Title: Psmd13 (26S proteasome non-ATPase regulatory subunit 13) in Rattus norvegicus

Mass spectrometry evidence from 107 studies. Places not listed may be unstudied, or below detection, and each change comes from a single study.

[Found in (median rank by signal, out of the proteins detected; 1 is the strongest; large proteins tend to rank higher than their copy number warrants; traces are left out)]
  spermatids: #220 of 4200 (1 study)
  spermatocytes: #230 of 4300 (1 study)
  INS-1 832/13 cells: #240 of 3200 (1 study)
  RCS cells: #260 of 3400 (1 study)
  Sertoli cells: #340 of 4400 (1 study)
  INS-1E cells: #470 of 6300 (2 studies, 290 to 650)
  heart primordium: #510 of 7200 (1 study)
  primitive heart tube: #510 of 7100 (1 study)
  oligodendrocyte precursor cells: #380 of 3400 (1 study)
  cortical neurons: #390 of 3300 (2 studies, 330 to 440)
  NR8383 cells: #430 of 3700 (2 studies, 330 to 530)
  prostate: #480 of 3900 (1 study)
  astrocytes: #390 of 2200 (2 studies, 370 to 410)
  PC12 cells: #490 of 3600 (3 studies, 330 to 580)
  right atrium: #660 of 5700 (1 study)
  skin: #240 of 780 (1 study)
  frontal cortex: #670 of 5800 (2 studies, 550 to 790)
  neurointermediate lobe of pituitary: #760 of 7400 (2 studies, 680 to 850)
  lateral septum: #550 of 3800 (1 study)
  cardiomyocytes: #540 of 3500 (4 studies, 390 to 840)
  left atrium: #740 of 5600 (1 study)
  NR8383 macrophages: #360 of 1300 (1 study)
  cultured neuronal cells: #800 of 6300 (1 study)
  thymus: #640 of 3800 (1 study)
  cardiac fibroblasts: #550 of 2800 (1 study)
  primary hepatocytes: #510 of 2200 (1 study)
  ovary: #540 of 2400 (1 study)
  medial amygdala: #750 of 4500 (1 study)
  cochlea: #500 of 2000 (1 study)
  testis: #640 of 3000 (4 studies, 510 to 700)
  lung: #840 of 5100 (3 studies, 800 to 890)
  right ventricle: #890 of 5300 (1 study)
  left ventricle: #900 of 5400 (1 study)
  C6 cells: #410 of 1100 (2 studies, 360 to 460)
  medial prefrontal cortex: #860 of 4500 (1 study)
  INS-1 cells: #940 of 5000 (1 study)
  R28 cells: #870 of 4200 (1 study)
  nucleus accumbens: #1000 of 5900 (2 studies, 730 to 1400)
  bone marrow mesenchymal stromal cells: #1200 of 7300 (1 study)
  heart left ventricle: #800 of 3300 (4 studies, 510 to 1000)
  skeletal muscle: #710 of 2600 (2 studies, 650 to 760)
  kidney: #950 of 4000 (6 studies, 860 to 1500)
  cardiomyocyte-neuron co-culture: #760 of 2500 (1 study)
  heart: #990 of 4100 (10 studies, middle half 860 to 1200)
  spleen: #810 of 2600 (1 study)
  glomerulus: #1300 of 6200 (1 study)
  cerebellar white matter: #1100 of 4900 (1 study)
  cerebellum molecular layer: #1200 of 5100 (1 study)
  hippocampus: #1100 of 4200 (10 studies, middle half 970 to 1200)
  liver: #920 of 3000 (14 studies, middle half 790 to 1000)
  brain: #950 of 3200 (9 studies, middle half 800 to 1100)
  kidney tubules: #1300 of 5900 (1 study)
  trigeminal ganglion: #1200 of 4800 (1 study)
  bronchoalveolar lavage fluid: #620 of 1100 (1 study)
  cerebrospinal fluid: #620 of 990 (1 study)
  neocortex: #1100 of 3300 (1 study)
  muscle: #770 of 1400 (1 study)
  heart ventricle: #950 of 2100 (1 study)
  spinal dorsal horn: #880 of 1700 (1 study)
  spinal cord: #1600 of 5500 (4 studies, 870 to 2200)
  cerebral cortex: #1400 of 3900 (1 study)
  atrial cardiomyocytes: #1500 of 4400 (1 study)
  colon: #1000 of 1800 (1 study)
  blood: #930 of 1400 (1 study)
  submandibular gland: #3000 of 4700 (1 study)

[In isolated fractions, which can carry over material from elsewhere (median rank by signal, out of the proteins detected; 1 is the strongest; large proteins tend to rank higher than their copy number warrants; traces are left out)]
  brain, synaptic vesicles: #150 of 3200 (1 study)
  INS-1E cells, cytoplasm: #390 of 6800 (1 study)
  cultured neurons, membranes: #260 of 2300 (1 study)
  frontal cortex, synaptosomes: #770 of 6700 (1 study)
  liver, microsomes: #690 of 5400 (1 study)
  INS-1E cells, membranes: #1400 of 9300 (1 study)
  hippocampus, synaptoneurosomes: #1000 of 3800 (1 study)
  L6 myoblasts, membranes: #1400 of 6200 (1 study)

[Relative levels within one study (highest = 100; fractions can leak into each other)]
  testis 100, brain 64, skeletal muscle 61, liver 57, down to heart 35
  fractions of INS-1E cells: cytoplasm 100, whole 42, membranes 17, nucleus 5

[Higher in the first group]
  membrane-enriched fraction of rat L6 myoblast cell line differentiated into myotubes | 3 days of differentiation vs undifferentiated myoblasts | 1.6x (n=3)
  membrane-enriched fraction of rat L6 myoblast cell line differentiated into myotubes | 7-day myotubes vs undifferentiated myoblasts | 1.6x (n=3)

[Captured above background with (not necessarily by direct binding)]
  streptavidin pull-downs from adult rat cardiomyocytes expressing Cavβ2b-V5-APEX2, treated with biotin-phenol | biotinylated (+H2O2) vs non-activated (-H2O2) Cavβ2b-APEX2 pull-down | quantified only in with H2O2 (n=3)
  RFP-Trap pull-downs from neonatal rat ventricular myocytes | PDE2A2-mCherry pull-down vs mCherry alone | quantified only in PDE2A2 bait (n=3)
  RFP-Trap pull-downs from neonatal rat ventricular myocytes | PDE3A1-mCherry pull-down vs mCherry alone | quantified only in PDE3A1 bait (n=3)
  RFP-Trap pull-downs from neonatal rat ventricular myocytes | PDE3A2-mCherry pull-down vs mCherry alone | quantified only in PDE3A2 bait (n=3)

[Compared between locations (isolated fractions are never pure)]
  femoral bone tissue of rats | defect callus with scaffold vs contralateral bone, diabetic rats, 21 days | 1.6x lower (n=4)
  Rattus norvegicus INS-1E cells | cytoplasm vs total lysate | 1.8x higher (n=3)
  Rattus norvegicus INS-1E cells | membrane fraction vs total lysate | 3x lower (n=3)
  Rattus norvegicus INS-1E cells | nucleus vs total lysate | 8x lower (n=3)
  Rattus norvegicus | skeletal muscle vs heart | 2.1x higher (n=8, technical repeats)